DHC9 (Axonemal inner arm dynein heavy chain, dynein c (monomeric)___(1 of 4) PTHR10676:SF242 - DYNEIN HEAVY CHAIN 3, AXONEMAL), Chlamydomonas reinhardtii

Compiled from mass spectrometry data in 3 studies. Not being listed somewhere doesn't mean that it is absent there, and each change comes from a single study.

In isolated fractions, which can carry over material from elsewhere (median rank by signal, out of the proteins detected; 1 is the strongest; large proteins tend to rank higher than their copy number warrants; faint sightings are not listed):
- flagella, membrane and matrix | rank 54 of 560 (1 study)
- cilia | rank 120 of 940 (1 study)

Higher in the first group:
- high light for 24 h vs normal light, in Chlamydomonas reinhardtii cells grown photoautotrophically in TP medium (strains CC-124, CC-125 and CC-4375 IFT46::YFP): 2-fold (n=12)